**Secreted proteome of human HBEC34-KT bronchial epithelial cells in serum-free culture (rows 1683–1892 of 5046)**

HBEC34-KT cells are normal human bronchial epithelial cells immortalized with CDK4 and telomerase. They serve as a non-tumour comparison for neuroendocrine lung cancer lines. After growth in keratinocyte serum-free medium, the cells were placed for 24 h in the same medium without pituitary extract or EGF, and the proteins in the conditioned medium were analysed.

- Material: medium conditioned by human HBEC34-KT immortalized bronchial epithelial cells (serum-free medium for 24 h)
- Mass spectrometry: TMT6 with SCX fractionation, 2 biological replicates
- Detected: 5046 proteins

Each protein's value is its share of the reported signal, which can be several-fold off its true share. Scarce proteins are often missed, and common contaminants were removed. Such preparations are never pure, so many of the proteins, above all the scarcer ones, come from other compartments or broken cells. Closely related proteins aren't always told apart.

TTC3 (E3 ubiquitin-protein ligase TTC3): 0.011%, annotated in: nucleus and cytoplasm; VAT1 (Synaptic vesicle membrane protein VAT-1 homolog): 0.011%, annotated in: cytoplasm and mitochondrion; EML1 (Echinoderm microtubule-associated protein-like 1): 0.011%, annotated in: cytoplasm and perinuclear region; RAB35 (Ras-related protein Rab-35): 0.011%, annotated in: cell membrane and membrane; SLC39A10 (Zinc transporter ZIP10): 0.011%, annotated in: cell membrane and apical cell membrane; FXR2 (RNA-binding protein FXR2): 0.011%, annotated in: cytoplasm and cytoplasmic ribonucleoprotein granule; RBM28 (RNA-binding protein 28): 0.011%, annotated in: nucleus and nucleolus; JPT2 (Jupiter microtubule associated homolog 2): 0.011%, annotated in: cytoplasm and nucleus; CEP97 (Centrosomal protein of 97 kDa): 0.011%, annotated in: cytoplasm and cytoskeleton; DDX6 (Probable ATP-dependent RNA helicase DDX6): 0.011%, annotated in: cytoplasm and p-body; NUP214 (Nuclear pore complex protein Nup214): 0.011%, annotated in: nucleus and nuclear pore complex; SYAP1 (Synapse-associated protein 1): 0.011%, annotated in: cytoplasm and perinuclear region; ANK3 (Ankyrin-3): 0.011%, annotated in: cytoplasm and cytoskeleton; PDCD10 (Programmed cell death protein 10): 0.011%, annotated in: cytoplasm and Golgi; TMED4 (Transmembrane emp24 domain-containing protein 4): 0.011%, annotated in: endoplasmic reticulum; TUBB6 (Tubulin beta-6 chain): 0.011%, annotated in: cytoplasm and cytoskeleton; NUDT3 (Diphosphoinositol polyphosphate phosphohydrolase 1): 0.011%, annotated in: cytoplasm and nucleus; HAGH (Hydroxyacylglutathione hydrolase, mitochondrial): 0.011%, annotated in: mitochondrion and cytoplasm; MDC1 (Mediator of DNA damage checkpoint protein 1): 0.011%, annotated in: nucleus and chromosome; WDR3 (WD repeat-containing protein 3): 0.011%, annotated in: nucleus and nucleolus; MGAT2 (Alpha-1,6-mannosyl-glycoprotein 2-beta-N-acetylglucosaminyltransferase): 0.011%, annotated in: Golgi; NUP88 (Nuclear pore complex protein Nup88): 0.011%, annotated in: nucleus and nuclear pore complex; DNPEP (Aspartyl aminopeptidase): 0.011%, annotated in: cytoplasm; ANLN (Anillin): 0.011%, annotated in: nucleus and cytoplasm; SARM1 (NAD(+) hydrolase SARM1): 0.011%, annotated in: cytoplasm and cell projection; PSMB6 (Proteasome subunit beta type-6): 0.011%, annotated in: cytoplasm and nucleus; RBM26 (RNA-binding protein 26): 0.011%; DDC (Aromatic-L-amino-acid decarboxylase): 0.011%; MOGS (Mannosyl-oligosaccharide glucosidase): 0.011%, annotated in: endoplasmic reticulum.
AGFG1 (Arf-GAP domain and FG repeat-containing protein 1): 0.011%, annotated in: nucleus and cytoplasmic vesicle; UTP20 (Small subunit processome component 20 homolog): 0.011%, annotated in: nucleus and nucleolus; SKIC3 (Superkiller complex protein 3): 0.011%, annotated in: cytoplasm and nucleus; RBM22 (Pre-mRNA-splicing factor RBM22): 0.011%, annotated in: nucleus and cytoplasm; ADGRG6 (Adhesion G-protein coupled receptor G6): 0.011%, annotated in: cell membrane; WRNIP1 (ATPase WRNIP1): 0.011%, annotated in: nucleus and cytoplasm; DHX30 (ATP-dependent RNA helicase DHX30): 0.011%, annotated in: cytoplasm and mitochondrion; PIP5K1A (B4DY52_HUMAN Phosphatidylinositol 4-phosphate 5-kinase type-1 alpha): 0.011%; PUM1 (Pumilio homolog 1): 0.011%, annotated in: cytoplasm and p-body; ADD1 (Alpha-adducin): 0.011%, annotated in: cytoplasm and cytoskeleton; PPP2CA (Serine/threonine-protein phosphatase 2A catalytic subunit alpha isoform): 0.01%, annotated in: cytoplasm and nucleus; SH3GLB2 (Endophilin-B2): 0.01%, annotated in: cytoplasm; PAIP1 (Polyadenylate-binding protein-interacting protein 1): 0.01%, annotated in: cytoplasm; STK24 (Serine/threonine-protein kinase 24): 0.01%, annotated in: cytoplasm and nucleus; ELOB (Elongin-B): 0.01%, annotated in: nucleus; ACADM (Medium-chain specific acyl-CoA dehydrogenase, mitochondrial): 0.01%, annotated in: mitochondrion; DDX24 (ATP-dependent RNA helicase DDX24): 0.01%, annotated in: cytoplasm and nucleus; KPNA4 (Importin subunit alpha-3): 0.01%, annotated in: cytoplasm and nucleus; CCS (Copper chaperone for superoxide dismutase): 0.01%, annotated in: cytoplasm; PSMD8 (26S proteasome non-ATPase regulatory subunit 8): 0.01%; GUSB (Beta-glucuronidase): 0.01%, annotated in: lysosome; TNPO1 (Transportin-1): 0.01%, annotated in: cytoplasm and nucleus; PRMT1 (Protein arginine N-methyltransferase 1): 0.01%, annotated in: nucleus and nucleoplasm; SART1 (U4/U6.U5 tri-snRNP-associated protein 1): 0.01%, annotated in: nucleus; MRE11 (Double-strand break repair protein MRE11): 0.01%, annotated in: nucleus and chromosome; ANGPTL4 (Angiopoietin-related protein 4): 0.01%, annotated in: secreted and extracellular space; KLK11 (Kallikrein-11): 0.01%, annotated in: secreted and Golgi; TAGLN3 (Transgelin-3): 0.01%; PICALM (Phosphatidylinositol-binding clathrin assembly protein): 0.01%, annotated in: cell membrane and membrane.
FAM50A (Protein FAM50A): 0.01%, annotated in: nucleus; NTM (Neurotrimin): 0.01%, annotated in: cell membrane; GALNT10 (Polypeptide N-acetylgalactosaminyltransferase 10): 0.01%, annotated in: Golgi; SEC14L2 (SEC14-like protein 2): 0.01%, annotated in: cytoplasm and nucleus; SMU1 (WD40 repeat-containing protein SMU1): 0.01%, annotated in: cytoplasm and nucleus; UQCRC2 (Cytochrome b-c1 complex subunit 2, mitochondrial): 0.01%, annotated in: mitochondrion; STAT3 (Signal transducer and activator of transcription 3): 0.01%, annotated in: cytoplasm and nucleus; ATAD3A (ATPase family AAA domain-containing protein 3A): 0.01%, annotated in: mitochondrion; MPI (Mannose-6-phosphate isomerase): 0.01%, annotated in: cytoplasm; NUP93 (Nuclear pore complex protein Nup93): 0.01%, annotated in: nucleus and nuclear pore complex; AK3 (GTP:AMP phosphotransferase AK3, mitochondrial): 0.01%, annotated in: mitochondrion; RAB18 (Ras-related protein Rab-18): 0.01%, annotated in: endoplasmic reticulum and Golgi; HSPA2 (Heat shock-related 70 kDa protein 2): 0.01%, annotated in: cytoplasm and cytoskeleton; RELA (Transcription factor p65): 0.01%, annotated in: nucleus and cytoplasm; IDI1 (Isopentenyl-diphosphate Delta-isomerase 1): 0.01%, annotated in: peroxisome; SDC1 (Syndecan-1): 0.01%, annotated in: membrane and secreted; MAPK8IP3 (C-Jun-amino-terminal kinase-interacting protein 3): 0.01%, annotated in: cytoplasm and Golgi; AACS (Acetoacetyl-CoA synthetase): 0.01%, annotated in: cytoplasm and cytosol; GBA1 (Lysosomal acid glucosylceramidase): 0.01%, annotated in: lysosome; TUBB (Tubulin beta chain): 0.01%, annotated in: cytoplasm and cytoskeleton; EIF2B4 (Translation initiation factor eIF2B subunit delta): 0.01%, annotated in: cytoplasm and cytosol; ANKFY1 (Rabankyrin-5): 0.01%, annotated in: cytoplasm and endosome membrane; PRRC2A (Protein PRRC2A): 0.01%, annotated in: cytoplasm and nucleus; SPCS2 (Signal peptidase complex subunit 2): 0.01%, annotated in: endoplasmic reticulum; EED (Polycomb protein EED): 0.01%, annotated in: nucleus and chromosome; GATD3 (Glutamine amidotransferase-like class 1 domain-containing protein 3, mitochondrial): 0.01%, annotated in: mitochondrion; RPS17 (Small ribosomal subunit protein eS17): 0.01%, annotated in: cytoplasm and nucleus; COPS6 (COP9 signalosome complex subunit 6): 0.01%, annotated in: nucleus and cytoplasm; DLAT (Dihydrolipoyllysine-residue acetyltransferase component of pyruvate dehydrogenase complex, mitochondrial): 0.01%, annotated in: mitochondrion.
ARIH1 (E3 ubiquitin-protein ligase ARIH1): 0.01%, annotated in: cytoplasm and nucleus; THOC2 (THO complex subunit 2): 0.01%, annotated in: nucleus and cytoplasm; HPRT1 (Hypoxanthine-guanine phosphoribosyltransferase): 0.01%, annotated in: cytoplasm; ABR (Active breakpoint cluster region-related protein): 0.01%, annotated in: cell projection and dendritic spine; RNF20 (E3 ubiquitin-protein ligase BRE1A): 0.01%, annotated in: nucleus; HNRNPH1 (Heterogeneous nuclear ribonucleoprotein H): 0.01%, annotated in: nucleus and nucleoplasm; CPPED1 (Serine/threonine-protein phosphatase CPPED1): 0.01%, annotated in: cytoplasm; ERH (Enhancer of rudimentary homolog): 0.01%, annotated in: nucleus; ARID1B (AT-rich interactive domain-containing protein 1B): 0.01%, annotated in: nucleus; MIA3 (Transport and Golgi organization protein 1 homolog): 0.01%, annotated in: endoplasmic reticulum; RUFY3 (Protein RUFY3): 0.01%, annotated in: cytoplasm and endomembrane system; UBE2D3 (Ubiquitin-conjugating enzyme E2 D3): 0.01%, annotated in: cell membrane and endosome membrane; SUMF2 (Inactive C-alpha-formylglycine-generating enzyme 2): 0.01%, annotated in: endoplasmic reticulum; SEZ6 (Seizure protein 6 homolog): 0.01%, annotated in: cell membrane; FLOT2 (Flotillin-2): 0.01%, annotated in: cell membrane and membrane; EGFLAM (Pikachurin): 0.01%, annotated in: secreted and extracellular space; LZTFL1 (Leucine zipper transcription factor-like protein 1): 0.01%, annotated in: cytoplasm; EPHX1 (Epoxide hydrolase 1): 0.01%, annotated in: microsome membrane and endoplasmic reticulum; AGO2 (Protein argonaute-2): 0.01%, annotated in: cytoplasm and p-body; UBE2K (Ubiquitin-conjugating enzyme E2 K): 0.01%, annotated in: cytoplasm; TXNDC17 (Thioredoxin domain-containing protein 17): 0.01%, annotated in: cytoplasm; LYAR (Cell growth-regulating nucleolar protein): 0.01%, annotated in: nucleus and nucleolus; UBA3 (NEDD8-activating enzyme E1 catalytic subunit): 0.01%; CHD3 (Chromodomain-helicase-DNA-binding protein 3): 0.01%, annotated in: nucleus and pml body; CYB5R3 (NADH-cytochrome b5 reductase 3): 0.01%, annotated in: endoplasmic reticulum and mitochondrion; GOLGA3 (Golgin subfamily A member 3): 0.01%, annotated in: cytoplasm and Golgi; CSK (Tyrosine-protein kinase CSK): 0.01%, annotated in: cytoplasm and cell membrane; ACSL4 (Long-chain-fatty-acid--CoA ligase 4): 0.01%, annotated in: mitochondrion and peroxisome; PTPN23 (Tyrosine-protein phosphatase non-receptor type 23): 0.01%, annotated in: nucleus and cytoplasm.
MTA1 (Metastasis-associated protein MTA1): 0.01%, annotated in: nucleus and cytoplasm; STT3A (Dolichyl-diphosphooligosaccharide--protein glycosyltransferase subunit STT3A): 0.0099%, annotated in: endoplasmic reticulum; CALB2 (Calretinin): 0.0099%, annotated in: synapse and cell projection; RPL30 (Large ribosomal subunit protein eL30): 0.0099%, annotated in: cytoplasm; VGF (Neurosecretory protein VGF): 0.0099%, annotated in: secreted and cytoplasmic vesicle; PRCP (Lysosomal Pro-X carboxypeptidase): 0.0099%, annotated in: lysosome; POLA1 (DNA polymerase alpha catalytic subunit): 0.0099%, annotated in: nucleus and cytoplasm; MRTO4 (mRNA turnover protein 4 homolog): 0.0099%, annotated in: nucleus and nucleolus; PPIF (Peptidyl-prolyl cis-trans isomerase F, mitochondrial): 0.0099%, annotated in: mitochondrion; ATP2A3 (Sarcoplasmic/endoplasmic reticulum calcium ATPase 3): 0.0099%, annotated in: nucleus and endoplasmic reticulum; IREB2 (Iron-responsive element-binding protein 2): 0.0099%, annotated in: cytoplasm; CLASP1 (CLIP-associating protein 1): 0.0099%, annotated in: cytoplasm and cytoskeleton; REPS1 (RalBP1-associated Eps domain-containing protein 1): 0.0099%, annotated in: membrane and clathrin-coated pit; UBE2Z (Ubiquitin-conjugating enzyme E2 Z): 0.0099%, annotated in: cytoplasm and nucleus; RPS15A (Small ribosomal subunit protein uS8): 0.0098%, annotated in: cytoplasm and nucleus; PTPA (Serine/threonine-protein phosphatase 2A activator): 0.0098%, annotated in: cytoplasm and nucleus; ACP1 (Low molecular weight phosphotyrosine protein phosphatase): 0.0098%, annotated in: cytoplasm; CDC73 (Parafibromin): 0.0098%, annotated in: nucleus; POR (NADPH--cytochrome P450 reductase): 0.0098%, annotated in: endoplasmic reticulum; ERLIN2 (Erlin-2): 0.0098%, annotated in: endoplasmic reticulum; FSTL5 (Follistatin-related protein 5): 0.0098%, annotated in: secreted; ASPSCR1 (Tether containing UBX domain for GLUT4): 0.0098%, annotated in: endomembrane system and endoplasmic reticulum; SRSF9 (Serine/arginine-rich splicing factor 9): 0.0098%, annotated in: nucleus; CFDP1 (Craniofacial development protein 1): 0.0098%, annotated in: chromosome and centromere; RPL26 (Large ribosomal subunit protein uL24): 0.0098%, annotated in: cytoplasm; PPWD1 (Peptidylprolyl isomerase domain and WD repeat-containing protein 1): 0.0098%, annotated in: nucleus; PPIL4 (Peptidyl-prolyl cis-trans isomerase-like 4): 0.0097%, annotated in: nucleus; MICAL3 ([F-actin]-monooxygenase MICAL3): 0.0097%, annotated in: cytoplasm and cell cortex; DNTTIP2 (Deoxynucleotidyltransferase terminal-interacting protein 2): 0.0097%, annotated in: nucleus and nucleolus.
TMEM132A (Transmembrane protein 132A): 0.0097%, annotated in: Golgi and endoplasmic reticulum; PPP1R10 (Serine/threonine-protein phosphatase 1 regulatory subunit 10): 0.0097%, annotated in: nucleus and chromosome; GLYR1 (Cytokine-like nuclear factor N-PAC): 0.0097%, annotated in: nucleus and chromosome; NSDHL (Sterol-4-alpha-carboxylate 3-dehydrogenase, decarboxylating): 0.0097%, annotated in: endoplasmic reticulum and lipid droplet; GMPR2 (GMP reductase 2): 0.0097%; WDR36 (WD repeat-containing protein 36): 0.0097%, annotated in: nucleus and nucleolus; PIP4K2B (Phosphatidylinositol 5-phosphate 4-kinase type-2 beta): 0.0097%, annotated in: endoplasmic reticulum and cell membrane; NRP1 (Neuropilin-1): 0.0097%, annotated in: secreted and mitochondrion; VTA1 (Vacuolar protein sorting-associated protein VTA1 homolog): 0.0097%, annotated in: cytoplasm and endosome membrane; PTBP3 (Polypyrimidine tract-binding protein 3): 0.0097%; NCBP1 (Nuclear cap-binding protein subunit 1): 0.0097%, annotated in: nucleus and cytoplasm; ECHS1 (Enoyl-CoA hydratase, mitochondrial): 0.0097%, annotated in: mitochondrion; GLS (Glutaminase kidney isoform, mitochondrial): 0.0096%, annotated in: mitochondrion and cytoplasm; NUDT12 (NAD-capped RNA hydrolase NUDT12): 0.0096%, annotated in: cytoplasm and peroxisome; SF3A2 (Splicing factor 3A subunit 2): 0.0096%, annotated in: nucleus; B3GNT5 (Lactosylceramide 1,3-N-acetyl-beta-D-glucosaminyltransferase): 0.0096%, annotated in: Golgi; GUK1 (Guanylate kinase): 0.0096%, annotated in: photoreceptor inner segment and cytoplasm; ZFAND5 (AN1-type zinc finger protein 5): 0.0096%, annotated in: cytoplasm; VPS29 (Vacuolar protein sorting-associated protein 29): 0.0096%, annotated in: cytoplasm and membrane; RBM27 (RNA-binding protein 27): 0.0096%, annotated in: cytoplasm and nucleus; PDIA5 (Protein disulfide-isomerase A5): 0.0096%, annotated in: endoplasmic reticulum; NDUFV1 (NADH dehydrogenase [ubiquinone] flavoprotein 1, mitochondrial): 0.0096%, annotated in: mitochondrion; ARHGEF2 (Rho guanine nucleotide exchange factor 2): 0.0096%, annotated in: cytoplasm and cytoskeleton; YTHDF2 (YTH domain-containing family protein 2): 0.0096%, annotated in: cytoplasm and cytosol; ASRGL1 (Isoaspartyl peptidase/L-asparaginase): 0.0096%, annotated in: cytoplasm; PREB (Guanine nucleotide-exchange factor SEC12): 0.0096%, annotated in: endoplasmic reticulum and nucleus; SLC25A5 (ADP/ATP translocase 2): 0.0096%, annotated in: mitochondrion and membrane; BPNT1 (3'(2'),5'-bisphosphate nucleotidase 1): 0.0096%; DHX8 (ATP-dependent RNA helicase DHX8): 0.0095%, annotated in: nucleus.
DNM1 (Dynamin-1): 0.0095%, annotated in: cell membrane and membrane; EDF1 (Endothelial differentiation-related factor 1): 0.0095%, annotated in: cytoplasm and nucleus; PPP1CC (Serine/threonine-protein phosphatase PP1-gamma catalytic subunit): 0.0095%, annotated in: cytoplasm and nucleus; AQR (RNA helicase aquarius): 0.0095%, annotated in: nucleus and nucleoplasm; PURB (Transcriptional regulator protein Pur-beta): 0.0095%, annotated in: nucleus; CTBP2 (C-terminal-binding protein 2): 0.0095%, annotated in: nucleus and synapse; ARFGAP3 (ADP-ribosylation factor GTPase-activating protein 3): 0.0095%, annotated in: cytoplasm and Golgi; NAE1 (NEDD8-activating enzyme E1 regulatory subunit): 0.0095%, annotated in: cell membrane; RPLP2 (Large ribosomal subunit protein P2): 0.0095%; CHD7 (Chromodomain-helicase-DNA-binding protein 7): 0.0095%, annotated in: nucleus and nucleolus; GCDH (Glutaryl-CoA dehydrogenase, mitochondrial): 0.0095%, annotated in: mitochondrion; RFC1 (Replication factor C subunit 1): 0.0095%, annotated in: nucleus; ARRDC1 (Arrestin domain-containing protein 1): 0.0095%, annotated in: cell membrane; RALBP1 (RalA-binding protein 1): 0.0095%, annotated in: cell membrane and cytoplasm; TENM4 (Teneurin-4): 0.0095%, annotated in: cell membrane and cell projection; ACOT1 (Acyl-coenzyme A thioesterase 1): 0.0095%, annotated in: cytoplasm and cytosol; STOML2 (Stomatin-like protein 2, mitochondrial): 0.0095%, annotated in: cell membrane and mitochondrion; COIL (Coilin): 0.0095%, annotated in: nucleus and cajal body; PRPS2 (Ribose-phosphate pyrophosphokinase 2): 0.0094%; PXN (Paxillin): 0.0094%, annotated in: cytoplasm and cytoskeleton; ZNF622 (Cytoplasmic 60S subunit biogenesis factor ZNF622): 0.0094%, annotated in: cytoplasm and nucleus; QARS1 (Glutamine--tRNA ligase): 0.0094%, annotated in: cytoplasm and cytosol; HEBP2 (Heme-binding protein 2): 0.0094%, annotated in: cytoplasm and mitochondrion; ABI1 (Abl interactor 1): 0.0094%, annotated in: cytoplasm and nucleus; PFDN2 (Prefoldin subunit 2): 0.0094%, annotated in: nucleus and cytoplasm; WDR82 (WD repeat-containing protein 82): 0.0094%, annotated in: nucleus and chromosome; DTD1 (D-aminoacyl-tRNA deacylase 1): 0.0094%, annotated in: nucleus and cytoplasm; ATP5PB (ATP synthase peripheral stalk subunit b, mitochondrial): 0.0094%, annotated in: mitochondrion; NUP54 (Nucleoporin p54): 0.0094%, annotated in: nucleus and nuclear pore complex.
DCUN1D1 (DCN1-like protein 1): 0.0094%, annotated in: nucleus and cytoplasm; CSNK2A1 (Casein kinase II subunit alpha): 0.0094%, annotated in: nucleus; CLN5 (Bis(monoacylglycero)phosphate synthase CLN5): 0.0094%, annotated in: lysosome and membrane; MRC2 (C-type mannose receptor 2): 0.0094%, annotated in: membrane; SCIN (Scinderin): 0.0094%, annotated in: cytoplasm and cytoskeleton; ARHGEF1 (Rho guanine nucleotide exchange factor 1): 0.0093%, annotated in: cytoplasm and membrane; PRP4K (Serine/threonine-protein kinase PRP4 homolog): 0.0093%, annotated in: nucleus and chromosome.